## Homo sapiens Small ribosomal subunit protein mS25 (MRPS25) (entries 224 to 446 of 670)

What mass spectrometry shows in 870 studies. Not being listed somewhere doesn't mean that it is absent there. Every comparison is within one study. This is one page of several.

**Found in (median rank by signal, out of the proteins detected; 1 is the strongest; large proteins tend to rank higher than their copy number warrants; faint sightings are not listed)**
* HMy2.C1R cells; #2900 of 7700 (1 study)
* SKM-1 cells; #2500 of 6000 (1 study)
* microglia; #2800 of 7200 (1 study)
* CD4+ T cells; #2900 of 7700 (2 studies, 2100 to 3700)
* KG-1 cells; #2600 of 6000 (1 study)
* SIG-M5 cells; #2500 of 5800 (1 study)
* T cells; #2100 of 4100 (2 studies, 2000 to 2200)
* AGS cells; #2400 of 5300 (3 studies, 2100 to 4800)
* EOL-1 cells; #2500 of 5900 (1 study)
* liver sinusoidal endothelial cells; #2700 of 6800 (1 study)
* 293T cells (Homo sapiens with Severe acute respiratory syndrome coronavirus 2); #2900 of 7600 (1 study)
* NB4 cells; #2600 of 6000 (1 study)
* ML-2 cells; #2500 of 5800 (1 study)
* HK-2 cells (Homo sapiens with Severe acute respiratory syndrome coronavirus 2); #2200 of 4300 (1 study)
* AML cells; #2600 of 6000 (3 studies, 2100 to 2700)
* AC16 cells; #2700 of 6500 (2 studies, 2100 to 3300)
* TEX cells; #2800 of 6800 (1 study)
* HT-29 cells; #2900 of 7500 (5 studies, 1200 to 3500)
* SU.86.86 cells; #3000 of 7900 (1 study)
* T24 cells; #3000 of 7700 (2 studies, 2600 to 3300)
* diffuse intrinsic pontine glioma cells; #1900 of 3300 (1 study)
* hematopoietic stem cells; #2000 of 3500 (1 study)
* colon cancer cells; #2600 of 6100 (1 study)
* Ramos cells; #2300 of 4500 (5 studies, 1300 to 2300)
* skin fibroblasts; #2500 of 5700 (3 studies, 1700 to 3900)
* iPSC-derived microglia; #2800 of 6700 (2 studies, 2200 to 3400)
* HaCaT cells; #2400 of 4900 (6 studies, 300 to 3200)
* Ewing sarcoma xenograft tumors (Homo sapiens with Mus musculus); #2500 of 5600 (1 study)
* SH-SY5Y cells; #2900 of 7500 (13 studies, middle half 2500 to 3400)
* BT-474 cells; #2600 of 5800 (4 studies, 2000 to 3500)
* SW480 and SW620 cells; #2100 of 3700 (1 study)
* meibomian gland carcinoma cells; #2100 of 3800 (1 study)
* QH cells; #2000 of 3500 (1 study)
* KCNR cells; #3200 of 8700 (1 study)
* A549 cells (Homo sapiens with Severe acute respiratory syndrome coronavirus 2); #2200 of 4100 (4 studies, 1700 to 2700)
* organotypic epidermis; #2800 of 6700 (1 study)
* DLD-1 cells; #2800 of 6600 (5 studies, 2600 to 3700)
* UM-UC-3 cells; #2500 of 5200 (1 study)
* Calu-3 cells; #3000 of 7400 (2 studies, 2700 to 3300)
* HT-1080 cells; #2500 of 5000 (5 studies, 1300 to 4300)
* kidney; #2200 of 4200 (4 studies, 1500 to 3900)
* SK-N-BE(2) cells (Homo sapiens with Human alphaherpesvirus 3); #2600 of 5600 (1 study)
* RERF-LC-KJ cells; #2000 of 3300 (1 study)
* U2OS cells; #2400 of 5000 (17 studies, middle half 1900 to 3000)
* hepatic stellate cells; #2800 of 6400 (1 study)
* Capan-2 cells; #2400 of 4900 (1 study)
* MelJuSo cells; #2500 of 5000 (2 studies, 1800 to 3100)
* QBI-293 cells; #2900 of 7000 (1 study)
* HEL92.1.7 cells; #2700 of 5800 (1 study)
* N/TERT keratinocytes; #2400 of 4700 (1 study)
* OPM-2 cells; #3200 of 8100 (1 study)
* skin tumor; #2800 of 6500 (1 study)
* pluripotent stem cells; #2600 of 5600 (1 study)
* IGROV1 cells; #2500 of 5200 (1 study)
* HEK293A cells; #2300 of 4400 (1 study)
* hTERT RPE-1 cells; #3100 of 7800 (2 studies, 2800 to 3400)
* Caco-2 cells; #2700 of 5900 (2 studies, 1700 to 3700)
* EA.hy926 cells; #3100 of 7900 (2 studies, 2100 to 4100)
* MUTZ-3 cells; #2300 of 4200 (1 study)
* Panc-1 cells; #2900 of 6600 (5 studies, 1300 to 3100)
* MDA-MB-468 cells; #2800 of 6200 (4 studies, 2000 to 3600)
* medulloblastoma tumor; #3200 of 8300 (1 study)
* brainstem organoids; #1900 of 3000 (1 study)
* neural stem cells; #3300 of 8400 (2 studies, 2900 to 3600)
* Flp-In 293 cells; #3100 of 7700 (1 study)
* kidney cortex; #2400 of 4600 (2 studies, 2100 to 2800)
* glioblastoma cells; #2900 of 6800 (4 studies, 1400 to 4200)
* transplanted colon organoids; #2400 of 4700 (1 study)
* OKF6/TERT1 cells; #2300 of 4100 (1 study)
* A549-ACE2 cells; #2700 of 5700 (3 studies, 1900 to 3500)
* NBL-S cells; #2200 of 3900 (1 study)
* HepAD38 cells; #2400 of 4400 (1 study)
* ES-2 cells; #2500 of 4800 (1 study)
* A549-ACE2 cells (Homo sapiens with Severe acute respiratory syndrome coronavirus 2); #2700 of 5700 (3 studies, 1900 to 3500)
* MCF7 and T47D cells; #3100 of 7400 (1 study)
* sensorimotor cortex; #2000 of 3200 (1 study)
* SK-MEL-2 cells; #2900 of 6600 (1 study)
* OV81.2 cells; #3100 of 7200 (1 study)
* mature monocyte-derived dendritic cells; #2200 of 3800 (1 study)
* kidney organoids; #2100 of 3500 (1 study)
* THP-1 cells; #2800 of 6000 (11 studies, middle half 2500 to 3000)
* soleus muscle; #2500 of 4700 (2 studies, 1700 to 3200)
* melanoma; #3100 of 7400 (2 studies, 2800 to 3400)
* hepatocyte spheroids; #2000 of 3200 (1 study)
* AC16 cells (Homo sapiens with Severe acute respiratory syndrome coronavirus 2); #2400 of 4400 (1 study)
* astrocytes (Homo sapiens with Human immunodeficiency virus 1 with Severe acute respiratory syndrome coronavirus 2); #2700 of 5600 (1 study)
* rectal cancer; #2300 of 4000 (1 study)
* PNT1A cells; #2600 of 5300 (1 study)
* Kasumi-1 cells; #2600 of 5200 (2 studies, 2400 to 2900)
* Calu-3 cells (Homo sapiens with Severe acute respiratory syndrome coronavirus 2); #3100 of 7400 (4 studies, 2400 to 3500)
* BLM cells; #3200 of 7700 (1 study)
* HFFF2 cells; #3000 of 6700 (1 study)
* differentiated neural progenitor cells; #2800 of 5900 (1 study)
* A549-ACE2 cells (Homo sapiens with Severe acute respiratory syndrome-related coronavirus); #2800 of 5700 (1 study)
* bronchial epithelial cells (Homo sapiens with Severe acute respiratory syndrome-related coronavirus); #2700 of 5400 (1 study)
* hepatocyte-like cells; #2100 of 3300 (1 study)
* NCI-H1568 cells; #3100 of 7200 (1 study)
* Ishikawa cells; #2700 of 5400 (2 studies, 2600 to 2800)
* K562 cells; #3000 of 6500 (18 studies, middle half 2400 to 3400)
* umbilical vein endothelial cells; #2800 of 5600 (4 studies, 1900 to 3100)
* HMEC-1 cells; #2100 of 3300 (1 study)
* colorectal adenoma; #2700 of 5200 (2 studies, 2500 to 2800)
* cerebral organoids; #3100 of 7200 (4 studies, 2400 to 4500)
* SW1463 cells; #3400 of 8600 (1 study)
* NCI-H1975 cells; #2800 of 5500 (2 studies, 2100 to 3400)
* ovarian tumor; #3200 of 7300 (3 studies, 3000 to 3900)
* anterior lens capsule; #2700 of 5500 (1 study)
* Mast97 cells; #3500 of 8700 (1 study)
* CD34+ hematopoietic stem/progenitor cells; #3100 of 7000 (1 study)
* middle temporal gyrus; #2100 of 3200 (1 study)
* bronchial epithelial cells (Homo sapiens with Severe acute respiratory syndrome coronavirus 2); #2700 of 5400 (1 study)
* bronchial epithelial cells; #2800 of 5500 (1 study)
* H4 neuroglioma cells; #2200 of 3500 (1 study)
* monocyte-derived macrophages; #2900 of 5700 (4 studies, 2300 to 3300)
* iPSC-derived midbrain dopaminergic neurons; #3100 of 6800 (2 studies, 2600 to 3600)
* MM6 cells; #2900 of 5900 (1 study)
* KBM-7 cells; #3300 of 7500 (1 study)
* SK-MEL-147 cells; #3400 of 8000 (1 study)
* imBMEP-A cells; #2200 of 3500 (1 study)
* T-ALL cells; #3300 of 7500 (1 study)
* granulosa cells; #2200 of 3400 (1 study)
* THP-1 cells (Homo sapiens with Semliki Forest virus); #2700 of 4900 (1 study)
* breast tumor; #2600 of 4700 (4 studies, 1300 to 3900)
* keratinocytes; #2500 of 4200 (5 studies, 2000 to 2900)
* MDA-MB-231 cells; #2900 of 5600 (22 studies, middle half 2300 to 3100)
* NIH:OVCAR-3 cells; #2700 of 4900 (1 study)
* LS174T cells; #2600 of 4700 (2 studies, 2200 to 3000)
* PL-21 cells; #2900 of 5700 (1 study)
* HEL cells; #2800 of 5500 (1 study)
* Panc 10.05 cells; #2800 of 5500 (1 study)
* OVSAHO cells; #2700 of 5000 (1 study)
* astrocytes (Homo sapiens with Severe acute respiratory syndrome coronavirus 2); #2900 of 5600 (1 study)
* vertebra bone marrow; #2800 of 5400 (1 study)
* BxPC-3 cells; #2200 of 3400 (2 studies, 2200 to 2300)
* SW480 cells; #3200 of 6900 (7 studies, 840 to 4700)
* dermal microvascular endothelial cells; #3200 of 6700 (2 studies, 2900 to 3400)
* iPSC-derived neural cells; #3500 of 8300 (1 study)
* hepatic progenitor cells; #2200 of 3400 (1 study)
* kidney tubular epithelial cells; #3700 of 9200 (1 study)
* C3A cells; #2300 of 3400 (1 study)
* PEER cells; #2300 of 3400 (1 study)
* ABC-1 cells; #2300 of 3300 (1 study)
* retinal pigment epithelium; #3300 of 7100 (1 study)
* Huh7 cells (Homo sapiens with SARS coronavirus); #3200 of 6500 (1 study)
* CHME3 cells; #2400 of 3800 (1 study)
* hESC-derived organoids; #3300 of 7200 (1 study)
* iPSC-derived cardiomyocyte differentiation culture; #2600 of 4400 (1 study)
* MAST109 cells; #3700 of 8700 (1 study)
* peripheral blood mononuclear cells; #3100 of 5900 (3 studies, 2500 to 3500)
* SCC61 cells; #2300 of 3300 (1 study)
* SW48 cells; #2300 of 3400 (1 study)
* A549-hACE2 cells (Homo sapiens with Severe acute respiratory syndrome coronavirus 2); #3300 of 6700 (1 study)
* lung; #3700 of 8800 (3 studies, 2700 to 5100)
* A549-hACE2 cells; #3300 of 6700 (1 study)
* intracellular in epithelial cells (Pseudomonas aeruginosa with Homo sapiens); #2600 of 4200 (1 study)
* ERα-CALUX cells; #2700 of 4700 (1 study)
* Hs 578T cells; #3000 of 5600 (2 studies, 2600 to 3400)
* colon mucosa; #2700 of 4600 (2 studies, 2600 to 2900)
* LNCaP AI cells; #3300 of 6700 (1 study)
* medulloblastoma; #3500 of 7700 (2 studies, 3200 to 3900)
* brain; #3000 of 5500 (2 studies)
* iPSC-derived neuronal cells; #3500 of 7600 (1 study)
* intestinal epithelial cell monolayers; #3000 of 5500 (1 study)
* ovarian clear cell carcinoma cells; #3200 of 6100 (1 study)
* monocyte-derived mature dendritic cells (Homo sapiens with Human alphaherpesvirus 2); #2500 of 3900 (1 study)
* bone marrow mesenchymal stromal cells; #2800 of 4800 (2 studies, 2200 to 3500)
* astrocytes; #3000 of 5600 (1 study)
* HaCaT cells (Homo sapiens with Human alphaherpesvirus 1); #3100 of 5800 (1 study)
* head and neck squamous cell carcinoma tumor; #3900 of 9200 (1 study)
* coronary artery endothelial cells; #2800 of 4800 (2 studies, 2400 to 3200)
* U937 cells; #3000 of 5400 (4 studies, 1700 to 4500)
* KM12L4a cells; #3100 of 5600 (1 study)
* cancer-associated fibroblasts; #3300 of 6700 (2 studies, 3000 to 3700)
* HCT-15 cells; #3100 of 5900 (2 studies, 3100 to 3200)
* endometrium; #2600 of 4000 (1 study)
* TT cells; #3700 of 8100 (1 study)
* SUM159PT cells; #3100 of 5600 (3 studies, 1100 to 3100)
* LGG275 astrocytoma cells; #3000 of 5300 (1 study)
* pelvis; #3000 of 5400 (1 study)
* pancreas; #3300 of 6200 (3 studies, 2700 to 4100)
* HFFF-TERT fibroblasts (Homo sapiens with Human betaherpesvirus 5); #3500 of 7000 (2 studies, 3300 to 3700)
* U-87 MG cells; #3700 of 7900 (2 studies, 2900 to 4500)
* DKFZ-BT66 cells; #3200 of 5700 (1 study)
* HFF-1 cells; #3100 of 5400 (3 studies, 2200 to 3600)
* JHOC-5 cells; #3500 of 6900 (2 studies, 2800 to 4200)
* HFFF-TERT fibroblasts; #3500 of 6900 (2 studies, 2500 to 4400)
* intestinal organoid monolayers (Homo sapiens with microbial community); #3300 of 6300 (1 study)
* RS4;11 cells; #3200 of 5800 (1 study)
* lung microvascular endothelial cells; #2800 of 4600 (1 study)
* KURAMOCHI cells; #3000 of 5100 (1 study)
* OVCAR-8 cells; #3400 of 6300 (2 studies, 2500 to 4200)
* colon; #2900 of 4800 (3 studies, 2700 to 3000)
* foreskin fibroblasts; #2900 of 4800 (1 study)
* DU145 cells; #3300 of 6200 (2 studies, 2600 to 4000)
* pancreatic duct-like organoids; #3100 of 5200 (2 studies, 2400 to 3700)
* bile duct; #2900 of 4600 (1 study)
* KM12C cells; #3500 of 6800 (1 study)
* JJN-3 cells; #3900 of 8400 (1 study)
* dermal fibroblasts; #3300 of 5900 (5 studies, 580 to 3700)
* HFFF-TERT fibroblasts (Homo sapiens with Vaccinia virus); #3600 of 6900 (2 studies, 2700 to 4400)
* THP-1 macrophages (Homo sapiens with Vaccinia virus); #3600 of 7200 (1 study)
* OE33 cells; #2900 of 4600 (2 studies, 2300 to 3500)
* prefrontal cortex; #4000 of 8500 (1 study)
* low-grade serous ovarian carcinoma cell lines; #3200 of 5500 (1 study)
* HFF-1 cells (Homo sapiens with Human betaherpesvirus 5); #3100 of 5100 (1 study)
* monocyte-derived mature dendritic cells; #2700 of 3900 (1 study)
* Mono-Mac-6 cells; #3300 of 6000 (1 study)
* DKFZ-BT40 cells; #3300 of 5600 (1 study)
* liver; #3300 of 5800 (8 studies, middle half 3100 to 3700)
* OCI-AML3 cells; #2900 of 4300 (3 studies, 2600 to 3000)
* tumor pericytes; #3200 of 5600 (1 study)
* induced neurons; #3800 of 7600 (3 studies, 3000 to 3900)
* SK-N-SH cells (Homo sapiens with Severe acute respiratory syndrome coronavirus 2); #3000 of 4600 (1 study)
* KMS-34 cells; #3000 of 4700 (1 study)
* SCaBER cells; #3200 of 5400 (1 study)
* SaOS-2 cells; #3700 of 7000 (1 study)
* A673 cells; #3400 of 5900 (2 studies, 3300 to 3500)
* WaGa cells (Homo sapiens with Merkel cell polyomavirus); #2800 of 4000 (1 study)
* MOLT-4 cells; #3300 of 5600 (2 studies, 3100 to 3500)
* cortical organoids; #3300 of 5500 (2 studies, 3100 to 3500)
* temporal cortex; #3200 of 5300 (1 study)
* fibroblasts (Homo sapiens with Human betaherpesvirus 5); #3700 of 6900 (1 study)
* A549 cells (Homo sapiens with Simian adenovirus Y25 with Severe acute respiratory syndrome coronavirus 2); #3500 of 6400 (1 study)